# RRM domain-containing protein (K9K211), Equus caballus

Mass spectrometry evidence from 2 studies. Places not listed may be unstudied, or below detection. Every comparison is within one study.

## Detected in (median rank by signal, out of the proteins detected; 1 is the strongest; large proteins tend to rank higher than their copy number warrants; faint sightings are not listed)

- common digital extensor tendon | #400 of 3800 (1 study)
- superficial digital flexor tendon | #450 of 4600 (1 study)
- deep digital flexor tendon | #530 of 3900 (1 study)
- articular cartilage | #470 of 3000 (1 study)